Oryza sativa Os09g0501200 Os09g0501200 protein

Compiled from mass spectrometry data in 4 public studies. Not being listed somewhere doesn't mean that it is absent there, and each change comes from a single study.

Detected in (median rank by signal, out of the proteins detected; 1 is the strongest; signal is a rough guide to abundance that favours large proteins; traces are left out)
* shoot (Oryza sativa with Rhizoctonia solani) [no. 730 of 4300 (1 study)]
* shoot [no. 780 of 4300 (1 study)]
* leaf [no. 2000 of 6800 (2 studies, 1000 to 2900)]
* seedling [no. 1700 of 4200 (1 study)]

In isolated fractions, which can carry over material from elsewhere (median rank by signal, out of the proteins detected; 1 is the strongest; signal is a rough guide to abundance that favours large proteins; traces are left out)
* shoot, extracellular vesicles [no. 460 of 3900 (1 study)]
* shoot, extracellular vesicles (Oryza sativa with Rhizoctonia solani) [no. 560 of 3300 (1 study)]